== Uncharacterized protein C1778.05c (SPBC1778.05c) in Schizosaccharomyces pombe ==

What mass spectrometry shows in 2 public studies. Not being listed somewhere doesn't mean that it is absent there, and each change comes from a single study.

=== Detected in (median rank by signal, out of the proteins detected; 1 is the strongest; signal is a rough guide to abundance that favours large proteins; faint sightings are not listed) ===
cultured cells — no. 2200 of 3600 (1 study)

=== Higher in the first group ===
Schizosaccharomyces pombe whole-cell lysates | phosphate-free medium for 8 h vs before starvation | 1.5x
Schizosaccharomyces pombe whole-cell lysates | phosphate-free medium for 12 h vs before starvation | 1.8x
Schizosaccharomyces pombe whole-cell lysates | phosphate-free medium for 24 h vs before starvation | 2.7x